# Proteins in an acid extract of cytoplasmic granules from the fungus-eating amoeba Protostelium aurantium

Protostelium aurantium is a soil amoeba that feeds on fungi and readily engulfs and kills the pathogenic yeast Candida parapsilosis. Here the amoebae were grown on yeast, separated from the remaining yeast cells and broken by sonication. The membrane-enriched pellet holding their cytoplasmic granules was extracted with dilute acetic acid, an extract that itself kills and lyses the yeast. Proteins were matched against the predicted proteome of the closely related sequenced strain Planoprotostelium fungivorum.

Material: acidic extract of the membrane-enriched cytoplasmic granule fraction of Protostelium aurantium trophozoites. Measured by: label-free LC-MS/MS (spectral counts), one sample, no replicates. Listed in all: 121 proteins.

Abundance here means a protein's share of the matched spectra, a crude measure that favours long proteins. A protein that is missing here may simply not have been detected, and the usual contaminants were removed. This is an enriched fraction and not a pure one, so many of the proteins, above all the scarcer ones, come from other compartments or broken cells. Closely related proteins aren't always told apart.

- PROFUN_00189, Ice nucleation protein [140000 ppm]
- PROFUN_04164, Calponin-homology (CH) domain-containing protein [110000 ppm]
- PROFUN_10741, Tripeptidyl peptidase I [89000 ppm]
- PROFUN_11813, glucan endo-1,3-beta-D-glucosidase [34000 ppm]
- PROFUN_06232, VWFA domain-containing protein [26000 ppm]
- PROFUN_12677, Uncharacterized protein [24000 ppm]
- PROFUN_12155, X8 domain-containing protein [23000 ppm]
- PROFUN_10592, Glucose-methanol-choline oxidoreductase N-terminal domain-containing protein [22000 ppm]
- PROFUN_08292, Uncharacterized protein [19000 ppm]
- PROFUN_10582, Uncharacterized protein [18000 ppm]
- PROFUN_02873, Peroxidase [18000 ppm]
- PROFUN_14713, Peptidase S53 domain-containing protein [16000 ppm]
- PROFUN_10781, X8 domain-containing protein [16000 ppm]
- PROFUN_00982, Peptidase S53 domain-containing protein [14000 ppm]
- PROFUN_08340, X8 domain-containing protein [12000 ppm]
- PROFUN_14606, 3-carboxymuconate cyclase [11000 ppm]
- PROFUN_05384, Endo-1,3-beta-glucanase Eng1 [9800 ppm]
- PROFUN_04902, Coagulation factor 5/8 type domain-containing protein [9800 ppm]
- PROFUN_10563, Peptidase S53 domain-containing protein [9100 ppm]
- PROFUN_08293, Uncharacterized protein [9100 ppm]
- PROFUN_09268, WSC domain-containing protein [9100 ppm]
- PROFUN_10385, Exo-beta-1,3-glucanase [9100 ppm]
- PROFUN_12957, Cyclophilin type peptidyl-prolyl cis-trans isomerase [8800 ppm]
- PROFUN_02186, glucan endo-1,3-beta-D-glucosidase [8500 ppm]
- PROFUN_05669, Putative 1,3-beta-glucanosyltransferase [8500 ppm]
- PROFUN_08708, Phospholipid-transporting ATPase [8500 ppm]
- PROFUN_15294, Peptidase S53 domain-containing protein [8100 ppm]
- PROFUN_12337, Glucose/sorbosone dehydrogenase domain-containing protein [7800 ppm]
- PROFUN_07935, Uncharacterized protein [7800 ppm]
- PROFUN_04510, MAP/microtubule affinity-regulating kinase 3-like [7800 ppm]
- PROFUN_04378, Endochitinase-like [6800 ppm]
- PROFUN_10692, Transglycosylase SLT domain-containing protein [6500 ppm]
- PROFUN_03468, Polymorphic outer membrane protein [6500 ppm]
- PROFUN_01425, Calponin-homology (CH) domain-containing protein [6500 ppm]
- PROFUN_13095, Aspartic proteinase-like protein 2 isoform 2 [6200 ppm]
- PROFUN_00855, Uncharacterized protein [5900 ppm]
- PROFUN_01554, Temptin Cys/Cys disulfide domain-containing protein [5500 ppm]
- PROFUN_13916, Uncharacterized protein [5500 ppm]
- PROFUN_00969, Endosomal membrane protein [5200 ppm]
- PROFUN_02372, Cysteine proteinase [5200 ppm]
- PROFUN_12544, small monomeric GTPase [5200 ppm]
- PROFUN_02976, LamG-like jellyroll fold domain-containing protein [5200 ppm]
- PROFUN_02318, Uncharacterized protein [5200 ppm]
- PROFUN_08093, Uncharacterized protein [4900 ppm]
- PROFUN_07708, Alpha-12C2-mannosidase [4600 ppm]
- PROFUN_10420, Uncharacterized protein [4600 ppm]
- PROFUN_07707, Glycoside hydrolase family protein [4200 ppm]
- PROFUN_06227, GPN-loop GTPase 3 [4200 ppm]
- PROFUN_05107, EGF-like domain-containing protein [4200 ppm]
- PROFUN_02551, PA14 domain-containing protein [4200 ppm]
- PROFUN_01106, Prohibitin domain-containing protein [3900 ppm]
- PROFUN_03066, Putative Dopamine beta-hydroxylase [3900 ppm]
- PROFUN_01082, K+ channel tetramerization domain-containing protein [3900 ppm]
- PROFUN_15261, Uncharacterized protein [3900 ppm]
- PROFUN_00275, Endo-1,3(4)-beta-glucanase [3600 ppm]
- PROFUN_03654, Hemagluttinin family protein [3600 ppm]
- PROFUN_02100, Uncharacterized protein [3600 ppm]
- PROFUN_04904, Uncharacterized protein [3600 ppm]
- PROFUN_11181, Sialate O-acetylesterase domain-containing protein [3300 ppm]
- PROFUN_13297, Membrane-anchored cell surface protein [3300 ppm]
- PROFUN_05425, Lipoprotein [3300 ppm]
- PROFUN_05675, X8 domain-containing protein [3300 ppm]
- PROFUN_11188, glucan endo-1,3-beta-D-glucosidase [3300 ppm]
- PROFUN_02007, Beta-1,3(4)-glucanase LIC1 [3300 ppm]
- PROFUN_00346, DUF4394 domain-containing protein [2900 ppm]
- FOB60_003875, Hyphally regulated cell wall protein N-terminal family protein from Candida parapsilosis [2900 ppm]
- PROFUN_01122, LamG-like jellyroll fold domain-containing protein [2600 ppm]
- PROFUN_04947, Putative receptor protein kinase [2600 ppm]
- PROFUN_00107, Ankyrin repeat-containing protein [2600 ppm]
- PROFUN_05259, Apple domain-containing protein [2600 ppm]
- PGA4, 1,3-beta-glucanosyltransferase from Candida parapsilosis [2600 ppm]
- PROFUN_13778, m7GpppN-mRNA hydrolase NUDT17 [2600 ppm]
- PROFUN_04423, Coagulation factor 5/8 type domain-containing protein [2600 ppm]
- PROFUN_07434, EGF-like domain-containing protein [2300 ppm]
- PROFUN_05930, Type A von Willebrand factor domain-containing protein [2300 ppm]
- PROFUN_02127, X8 domain-containing protein [2300 ppm]
- PROFUN_00089, YadA domain-containing protein [2000 ppm]
- PROFUN_03327, Poly(3-hydroxybutyrate) depolymerase [2000 ppm]
- PROFUN_04330, Pathogenesis-related protein PRMS-like [2000 ppm]
- PROFUN_03569, Amylopullulanase X25 domain-containing protein [2000 ppm]
- FOB60_002745, Flocculin type 3 repeat family protein from Candida parapsilosis [2000 ppm]
- PROFUN_01774, Ferric reductase-like transmembrane protein [2000 ppm]
- PROFUN_01353, chitinase [2000 ppm]
- PROFUN_05627, Rhamnogalacturonase A/B/Epimerase-like pectate lyase domain-containing protein [2000 ppm]
- PROFUN_03570, Esterase, SGNH hydrolase-type [2000 ppm]
- PROFUN_02141, Chitin-binding type-1 domain-containing protein [1600 ppm]
- PROFUN_00131, Uncharacterized protein [1600 ppm]
- PROFUN_02103, Uncharacterized protein [1600 ppm]
- PROFUN_02095, Phospholipase/Carboxylesterase [1600 ppm]
- PROFUN_00310, Uncharacterized protein [1600 ppm]
- PROFUN_03385, Secreted protein [1600 ppm]
- PROFUN_05465, Pathogenesis-related protein PRMS-like [1600 ppm]
- PROFUN_13150, EGF-like domain-containing protein [1600 ppm]
- PROFUN_06648, Bulb-type lectin domain-containing protein [1600 ppm]
- PROFUN_02804, Cysteine proteinase [1600 ppm]
- PROFUN_01767, Effector protein B, substrate of the Dot/Icm secretion system [1600 ppm]
- PROFUN_05874, Bulb-type lectin domain-containing protein [1300 ppm]
- DCW1, Mannan endo-1,6-alpha-mannosidase from Candida parapsilosis [1300 ppm]
- PROFUN_00095, Alpha-galactosidase [1300 ppm]
- PROFUN_01325, Lipoprotein [1300 ppm]
- PROFUN_03366, Polysaccharide lyase family 8 protein [1300 ppm]
- PROFUN_00707, Bulb-type lectin domain-containing protein [1300 ppm]
- PROFUN_01643, Protein kinase domain-containing protein [1300 ppm]
- PROFUN_07232, Epidermal growth factor receptor-like [1300 ppm]
- PROFUN_07877, glucan 1,3-beta-glucosidase [1300 ppm]
- PROFUN_08073, Apple domain-containing protein [1300 ppm]
- PROFUN_04753, L-type lectin-like domain-containing protein [1300 ppm]
- PROFUN_11084, Tyrosine-protein kinase isoform SRK4-like [1300 ppm]
- PROFUN_11527, SCP domain-containing protein [1300 ppm]
- PROFUN_12731, Glucose-methanol-choline oxidoreductase N-terminal domain-containing protein [1300 ppm]
- PROFUN_12790, Peptidyl-prolyl cis-trans isomerase [1300 ppm]
- PROFUN_04417, Cytochrome P450 [1300 ppm]
- PROFUN_07240, PA14 domain-containing protein [1300 ppm]
- PROFUN_02614, Uncharacterized protein [980 ppm]
- PROFUN_06467, Histone H4 [980 ppm]
- PROFUN_03540, Autophagy-related protein 27 [980 ppm]
- PROFUN_15021, alpha-amylase [980 ppm]
- PROFUN_12276, Rhodanese domain-containing protein [980 ppm]
- PROFUN_11836, Golgi apparatus membrane protein TVP38 [980 ppm]
- PROFUN_06525, Tyrosine-protein kinase isoform SRK4-like [980 ppm]
- HHF2, Histone H4 from Candida parapsilosis [980 ppm]

Enzymes that can attack a fungal cell wall stand out: several endo- and exo-beta-1,3-glucanases, a putative 1,3-beta-glucanosyltransferase, an endochitinase-like protein, and proteins with X8 domains, which bind glucan. Lysosome-type proteases are also prominent, including tripeptidyl peptidase I and several peptidase S53 (sedolisin-family) members, as well as an aspartic and a cysteine proteinase. Many entries carry only automated or uninformative annotations such as 'Uncharacterized protein', and because the amoebae fed on yeast, some proteins of the prey may carry over into the extract. Values are each protein's share of all spectra counted in a single sample, not absolute amounts.